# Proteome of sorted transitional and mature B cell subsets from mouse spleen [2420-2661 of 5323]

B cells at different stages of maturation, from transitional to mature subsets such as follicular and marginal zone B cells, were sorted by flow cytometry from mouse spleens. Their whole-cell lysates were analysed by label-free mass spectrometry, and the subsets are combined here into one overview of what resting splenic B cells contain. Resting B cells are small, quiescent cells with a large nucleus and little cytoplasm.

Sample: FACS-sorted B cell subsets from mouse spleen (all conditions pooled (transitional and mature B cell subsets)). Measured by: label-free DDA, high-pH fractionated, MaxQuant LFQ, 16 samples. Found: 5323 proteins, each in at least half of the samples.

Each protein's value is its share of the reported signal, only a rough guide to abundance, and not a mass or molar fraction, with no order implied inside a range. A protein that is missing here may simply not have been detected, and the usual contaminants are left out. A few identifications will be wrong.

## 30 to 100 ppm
Acetoacetyl-CoA synthetase (Aacs) [Q9D2R0]; Alanyl-tRNA editing protein Aarsd1 (Aarsd1) [Q3THG9]; ATP-binding cassette sub-family D member 1 (Abcd1) [P48410]; Malonate--CoA ligase ACSF3, mitochondrial (Acsf3) [Q3URE1]; Actin-related protein 10 (Actr10) [Q9QZB7]; Beta-centractin (Actr1b) [Q8R5C5]; Aminoacylase-1 (Acy1) [Q99JW2]; 1-acyl-sn-glycerol-3-phosphate acyltransferase gamma (Agpat3) [Q9D517]; A-kinase anchor protein 8-like (Akap8l) [Q9R0L7]; RAC-alpha serine/threonine-protein kinase (Akt1) [P31750]; cAMP-regulated phosphoprotein 19 (Arpp19) [P56212]; ATPase family AAA domain-containing protein 2 (Atad2) [Q8CDM1]; Activating transcription factor 7-interacting protein 1 (Atf7ip) [Q7TT18]; V-type proton ATPase subunit d 1 (Atp6v0d1) [P51863]; BAG family molecular chaperone regulator 5 (Bag5) [Q8CI32]; B-cell lymphoma/leukemia 10 (Bcl10) [Q9Z0H7]; Beclin-1 (Becn1) [O88597]; Vesicle transport protein SEC20 (Bnip1) [Q6QD59]; Cysteine--tRNA ligase, cytoplasmic (Cars1) [Q9ER72]; Coiled-coil domain-containing protein 25 (Ccdc25) [Q78PG9]; Cyclin-T1 (Ccnt1) [Q9QWV9]; B-lymphocyte antigen CD19 (Cd19) [P25918]; Platelet glycoprotein 4 (Cd36) [Q08857]; CD82 antigen (Cd82) [P40237]; Cell division cycle protein 16 homolog (Cdc16) [Q8R349]; Cyclin-dependent kinase 2 (Cdk2) [P97377]; CDK5 regulatory subunit-associated protein 2 (Cdk5rap2) [Q8K389].
CDK5 regulatory subunit-associated protein 3 (Cdk5rap3) [Q99LM2]; Centrosomal protein of 170 kDa (Cep170) [Q6A065]; Cholesin (Chlsn) [Q9CXL3]; CDGSH iron-sulfur domain-containing protein 3, mitochondrial (Cisd3) [B1AR13]; CLIP-associating protein 1 (Clasp1) [Q80TV8]; CKLF-like MARVEL transmembrane domain-containing protein 7 (Cmtm7) [Q9ESD6]; Protein canopy homolog 4 (Cnpy4) [Q8BQ47]; Centriolin (Cntrl) [A2AL36]; Catechol O-methyltransferase (Comt) [O88587]; Coatomer subunit zeta-1 (Copz1) [P61924]; Cytochrome c oxidase subunit 5A, mitochondrial (Cox5a) [P12787]; CREB3 regulatory factor (Crebrf) [Q8CDG5]; Quinone oxidoreductase-like protein 1 (Cryzl1) [Q921W4]; Spliceosome-associated protein CWC15 homolog (Cwc15) [Q9JHS9]; CXXC-type zinc finger protein 1 (Cxxc1) [Q9CWW7]; Cytochrome b5 type B (Cyb5b) [Q9CQX2]; CYFIP-related Rac1 interactor A (Cyria) [Q8BHZ0]; Dynactin subunit 3 (Dctn3) [Q9Z0Y1]; ATP-dependent RNA helicase DDX24 (Ddx24) [Q9ESV0]; ATP-dependent DNA helicase DDX31 (Ddx31) [Q6NZQ2]; ATP-dependent RNA helicase DDX55 (Ddx55) [Q6ZPL9]; Probable ATP-dependent RNA helicase DDX56 (Ddx56) [Q9D0R4]; 7-dehydrocholesterol reductase (Dhcr7) [O88455]; Destrin (Dstn) [Q9R0P5]; E3 ubiquitin-protein ligase DTX3L (Dtx3l) [Q3UIR3]; Thymidylate kinase (Dtymk) [P97930]; Delta(3,5)-Delta(2,4)-dienoyl-CoA isomerase, mitochondrial (Ech1) [O35459].
Elongation factor-like GTPase 1 (Efl1) [Q8C0D5]; Eukaryotic translation initiation factor 2D (Eif2d) [Q61211]; Elongator complex protein 3 (Elp3) [Q9CZX0]; ER membrane protein complex subunit 2 (Emc2) [Q9CRD2]; Transcription and mRNA export factor ENY2 (Eny2) [Q9JIX0]; Protein C-ets-1 (Ets1) [P27577]; Protein FAM114A2 (Fam114a2) [Q8VE88]; Protein FAM32A (Fam32a) [Q9CR80]; Protein FAM3C (Fam3c) [Q91VU0]; Fatty acyl-CoA reductase 1 (Far1) [Q922J9]; F-BAR and double SH3 domains protein 2 (Fchsd2) [Q3USJ8]; FGFR1 oncogene partner 2 homolog (Fgfr1op2) [Q9CRA9]; Alpha-ketoglutarate-dependent dioxygenase FTO (Fto) [Q8BGW1]; Far upstream element (FUSE) binding protein 3 (Fubp3) [A2AJ72]; Guanylate-binding protein 2 (Gbp2) [Q9Z0E6]; GRIP and coiled-coil domain-containing protein 2 (Gcc2) [Q8CHG3]; Gem-associated protein 5 (Gemin5) [Q8BX17]; Gamma-glutamylcyclotransferase (Ggct) [Q9D7X8]; GDP-mannose 4,6 dehydratase (Gmds) [Q8K0C9]; Glucocorticoid modulatory element-binding protein 2 (Gmeb2) [P58929]; Dihydroxyacetone phosphate acyltransferase (Gnpat) [P98192]; Golgin subfamily A member 2 (Golga2) [Q921M4]; Golgin subfamily A member 5 (Golga5) [Q9QYE6]; Golgin B1 (Golgb1) [E9QAH1]; GRB2-related adapter protein (Grap) [Q9CX99]; Glycogen synthase kinase-3 alpha (Gsk3a) [Q2NL51]; Glycogen synthase kinase-3 beta (Gsk3b) [Q9WV60].
General transcription factor 3C polypeptide 2 (Gtf3c2) [Q8BL74]; Haloacid dehalogenase-like hydrolase domain-containing protein 2 (Hdhd2) [Q3UGR5]; HEAT repeat-containing protein 6 (Heatr6) [Q6P1G0]; DNA helicase B (Helb) [Q6NVF4]; Transcription factor HIVEP2 (Hivep2) [Q3UHF7]; Huntingtin (Htt) [P42859]; Isopentenyl-diphosphate Delta-isomerase 1 (Idi1) [P58044]; NF-kappa-B essential modulator (Ikbkg) [O88522]; Integrator complex subunit 5 (Ints5) [Q8CHT3]; IQ motif and SEC7 domain-containing protein 1 (Iqsec1) [Q8R0S2]; Interleukin-1 receptor-associated kinase 4 (Irak4) [Q8R4K2]; Interferon regulatory factor 2 (Irf2) [P23906]; Ubiquitin-like protein ISG15 (Isg15) [Q64339]; Isochorismatase domain-containing protein 2A (Isoc2a) [P85094]; Kinesin-like protein KIF1B (Kif1b) [Q60575]; Kinesin-like protein KIF2A (Kif2a) [P28740]; Glutathione S-transferase LANCL1 (Lancl1) [O89112]; Hormone-sensitive lipase (Lipe) [P54310]; Leucine-rich repeat-containing protein 40 (Lrrc40) [Q9CRC8]; Putative RNA-binding protein Luc7-like 1 (Luc7l) [Q9CYI4]; Dual specificity mitogen-activated protein kinase kinase 4 (Map2k4) [P47809]; Methyl-CpG-binding domain protein 3 (Mbd3) [Q9Z2D8]; Magnesium-dependent phosphatase 1 (Mdp1) [Q9D967]; Enoyl-[acyl-carrier-protein] reductase, mitochondrial (Mecr) [Q9DCS3]; Mediator of RNA polymerase II transcription subunit 23 (Med23) [Q80YQ2]; Menin (Men1) [O88559]; 7SK snRNA methylphosphate capping enzyme (Mepce) [Q8K3A9].
Melanoma inhibitory activity protein 2 (Mia2) [Q91ZV0]; GATOR2 complex protein MIOS (Mios) [Q8VE19]; U3 small nucleolar ribonucleoprotein protein MPP10 (Mphosph10) [Q810V0]; Large ribosomal subunit protein mL39 (Mrpl39) [Q9JKF7]; Large ribosomal subunit protein mL41 (Mrpl41) [Q9CQN7]; Large ribosomal subunit protein mL46 (Mrpl46) [Q9EQI8]; Small ribosomal subunit protein mS22 (Mrps22) [Q9CXW2]; Small ribosomal subunit protein mS27 (Mrps27) [Q8BK72]; Metastasis-associated protein MTA1 (Mta1) [Q8K4B0]; Serine/threonine-protein kinase mTOR (Mtor) [Q9JLN9]; Poly(A) RNA polymerase, mitochondrial (Mtpap) [Q9D0D3]; Protein MTSS 1 (Mtss1) [Q8R1S4]; E3 ubiquitin-protein ligase MYCBP2 (Mycbp2) [Q7TPH6]; Myeloid-derived growth factor (Mydgf) [Q9CPT4]; Myosin, light chain 12A, regulatory, non-sarcomeric (Myl12a) [Q6ZWQ9]; NEDD4-binding protein 2-like 2 (N4bp2) [F8VQG7]; Gamma-soluble NSF attachment protein (Napg) [Q9CWZ7]; Neuroblastoma amplified sequence (Nbas) [E9Q411]; Nicastrin (Ncstn) [P57716]; NADH dehydrogenase [ubiquinone] 1 beta subcomplex subunit 11, mitochondrial (Ndufb11) [O09111]; NADH dehydrogenase [ubiquinone] 1 subunit C2 (Ndufc2) [Q9CQ54]; NIF3-like protein 1 (Nif3l1) [Q9EQ80]; Nucleolar complex protein 2 homolog (Noc2l) [Q9WV70]; Nucleolar complex protein 4 homolog (Noc4l) [Q8BHY2]; Nucleolar protein 10 (Nol10) [Q5RJG1]; Non-structural maintenance of chromosomes element 3 homolog (Nsmce3) [Q9CPR8]; 7-methylguanosine phosphate-specific 5'-nucleotidase (Nt5c3b) [Q3UFY7].
Nucleoporin Nup43 (Nup43) [P59235]; Ubiquitin thioesterase otulin (Otulin) [Q3UCV8]; Ig kappa chain V-V region L6 (P01638); Ig kappa chain V-V region HP 93G7 (P01645); Phosphoprotein associated with glycosphingolipid-enriched microdomains 1 (Pag1) [Q3U1F9]; Poly(ADP-ribose) glycohydrolase (Parg) [O88622]; Pre-mRNA cleavage complex 2 protein Pcf11 (Pcf11) [G3X9Z4]; [Pyruvate dehydrogenase (acetyl-transferring)] kinase isozyme 3, mitochondrial (Pdk3) [Q922H2]; 6-phosphofructo-2-kinase/fructose-2,6-biphosphatase 3 (Pfkfb3) [A0A0A6YY64]; GPI-anchor transamidase component PIGT (Pigt) [Q8BXQ2]; Inactive phospholipase C-like protein 2 (Plcl2) [Q8K394]; DNA polymerase beta (Polb) [Q8K409]; Peptidyl-prolyl cis-trans isomerase F, mitochondrial (Ppif) [Q99KR7]; Serine/threonine-protein phosphatase 2B catalytic subunit beta isoform (Ppp3cb) [P48453]; Serine/threonine-protein phosphatase 4 regulatory subunit 1 (Ppp4r1) [Q8K2V1]; Phosphatidylinositol 3,4,5-trisphosphate-dependent Rac exchanger 1 protein (Prex1) [Q69ZK0]; Proline-rich protein 14 (Prr14) [Q7TPN9]; Protein PRRC1 (Prrc1) [Q3UPH1]; PSME3-interacting protein (Psme3ip1) [Q91WE2]; Proteasome assembly chaperone 1 (Psmg1) [Q9JK23]; Prostaglandin E synthase 2 (Ptges2) [Q8BWM0]; 6-pyruvoyl tetrahydrobiopterin synthase (Pts) [Q9R1Z7]; tRNA pseudouridine synthase Pus10 (Pus10) [Q9D3U0]; Splicing factor C9orf78 homolog (Q3TQI7); Uncharacterized protein FLJ45252 homolog (Q6PIU9); Ras-related protein Rab-35 (Rab35) [Q6PHN9]; Ras-related protein Rab-5A (Rab5a) [Q9CQD1].
Probable RNA-binding protein 19 (Rbm19) [Q8R3C6]; RNA-binding motif protein, X chromosome (Rbmx) [Q9WV02]; RNA exonuclease 4 (Rexo4) [Q6PAQ4]; Regulator of G-protein signaling 14 (Rgs14) [P97492]; 2-iminobutanoate/2-iminopropanoate deaminase (Rida) [P52760]; Ras and Rab interactor 3 (Rin3) [P59729]; E3 ubiquitin-protein ligase RING1 (Ring1) [O35730]; Regulator of MON1-CCZ1 complex (Rmc1) [Q8VC42]; E3 ubiquitin-protein ligase RNF31 (Rnf31) [Q924T7]; RNA polymerase II-associated protein 3 (Rpap3) [Q9D706]; Ribosomal protein S6 kinase alpha-4 (Rps6ka4) [Q9Z2B9]; Ribonucleoside-diphosphate reductase large subunit (Rrm1) [P07742]; Protein S100-A11 (S100a11) [P50543]; Histone deacetylase complex subunit SAP130 (Sap130) [Q8BIH0]; SAP30-binding protein (Sap30bp) [Q02614]; Small COPII coat GTPase SAR1B (Sar1b) [Q9CQC9]; SCY1-like protein 2 (Scyl2) [Q8CFE4]; Protein SDA1 homolog (Sdad1) [Q80UZ2]; Small EDRK-rich factor 2 (Serf2) [P84102]; Splicing factor, suppressor of white-apricot homolog (Sfswap) [Q3USH5]; SH2 domain-containing protein 3C (Sh2d3c) [Q9QZS8]; Superkiller complex protein 2 (Skic2) [Q6NZR5]; Superkiller complex protein 3 (Skic3) [F8VPK0]; Solute carrier family 12 member 6 (Slc12a6) [Q924N4]; Solute carrier family 15 member 4 (Slc15a4) [Q91W98]; STE20-like serine/threonine-protein kinase (Slk) [O54988]; Synaptosomal-associated protein 23 (Snap23) [O09044].
Sorting nexin-27 (Snx27) [Q3UHD6]; Sorting nexin-4 (Snx4) [Q91YJ2]; Transcription factor Sp1 (Sp1) [O89090]; Transcription factor Sp3 (Sp3) [O70494]; Sepiapterin reductase (Spr) [Q64105]; Snf2-related CREBBP activator protein (Srcap) [A0A087WNL7]; Signal recognition particle 9 kDa protein (Srp9) [P49962]; Signal recognition particle receptor subunit alpha (Srpra) [Q9DBG7]; Signal transducer and activator of transcription 4 (Stat4) [P42228]; Signal transducer and activator of transcription 5B (Stat5b) [P42232]; SURP and G-patch domain-containing protein 1 (Sugp1) [Q8CH02]; Synapse-associated protein 1 (Syap1) [Q9D5V6]; Protein TASOR (Tasor) [Q69ZR9]; TBC1 domain family member 5 (Tbc1d5) [Q80XQ2]; TBC1 domain family member 9B (Tbc1d9b) [Q5SVR0]; THAP domain-containing protein 11 (Thap11) [Q9JJD0]; Transmembrane emp24 domain-containing protein 5 (Tmed5) [Q9CXE7]; Tumor necrosis factor alpha-induced protein 8 (Tnfaip8) [Q921Z5]; Torsin-3A (Tor3a) [Q9ER38]; TNF receptor-associated factor 5 (Traf5) [P70191]; tRNA methyltransferase 10 homolog C (Trmt10c) [Q3UFY8]; tRNA (adenine(58)-N(1))-methyltransferase non-catalytic subunit TRM6 (Trmt6) [Q8CE96]; TSC22 domain family protein 4 (Tsc22d4) [Q9EQN3]; Gamma-tubulin complex component 3 (Tubgcp3) [P58854]; Speckle targeted PIP5K1A-regulated poly(A) polymerase (Tut1) [Q8R3F9]; Ubiquitin-conjugating enzyme E2 H (Ube2h) [P62257]; (E3-independent) E2 ubiquitin-conjugating enzyme UBE2O (Ube2o) [Q6ZPJ3].
Ubiquitin-conjugating enzyme E2 Z (Ube2z) [Q3UE37]; Ubiquitin conjugation factor E4 A (Ube4a) [E9Q735]; Uridine-cytidine kinase-like 1 (Uckl1) [Q91YL3]; Protein unc-45 homolog A (Unc45a) [Q99KD5]; Cytochrome b-c1 complex subunit 9 (Uqcr10) [Q8R1I1]; URB2 ribosome biogenesis 2 homolog (S. cerevisiae) (Urb2) [E9Q7L1]; Uroporphyrinogen decarboxylase (Urod) [P70697]; Ubiquitin carboxyl-terminal hydrolase 3 (Usp3) [Q91W36]; Probable U3 small nucleolar RNA-associated protein 11 (Utp11) [Q9CZJ1]; U3 small nucleolar RNA-associated protein 4 homolog (Utp4) [Q8R2N2]; UV radiation resistance-associated protein (Uvrag) [Q8K245]; Vesicle-associated membrane protein 8 (Vamp8) [O70404]; Vascular endothelial zinc finger 1 (Vezf1) [Q5SXC4]; Intermembrane lipid transfer protein VPS13A (Vps13a) [Q5H8C4]; Intermembrane lipid transfer protein VPS13C (Vps13c) [Q8BX70]; Vacuolar protein sorting-associated protein 18 homolog (Vps18) [Q8R307]; Vacuolar protein sorting-associated protein 41 homolog (Vps41) [Q5KU39]; Vesicle transport through interaction with t-SNAREs homolog 1B (Vti1b) [O88384]; WD repeat-containing protein 37 (Wdr37) [Q8CBE3]; WD repeat-containing protein 76 (Wdr76) [A6PWY4]; Protein Wiz (Wiz) [O88286]; Zinc finger C3HC-type protein 1 (Zc3hc1) [Q80YV2]; Zinc finger protein 148 (Znf148) [Q61624]; Zinc finger protein 318 (Znf318) [Q99PP2]; Cytoplasmic 60S subunit biogenesis factor ZNF622 (Znf622) [Q91VY9]; Zinc finger protein 830 (Znf830) [Q8R1N0].